LOC107898498 (60S ribosomal protein L4), Gossypium hirsutum

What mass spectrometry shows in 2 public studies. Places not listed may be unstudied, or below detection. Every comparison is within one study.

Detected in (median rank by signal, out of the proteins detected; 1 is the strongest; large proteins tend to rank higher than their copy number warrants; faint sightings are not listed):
- pollen, tetrad stage: no. 260 of 4400 (1 study)
- anther: no. 300 of 3100 (1 study)
- pollen, binucleate microspore stage: no. 360 of 4500 (1 study)
- mature pollen: no. 390 of 4400 (1 study)
- pollen, uninucleate microspore stage: no. 400 of 4400 (1 study)
- leaf: no. 330 of 3000 (1 study)
- pollen: no. 470 of 810 (1 study)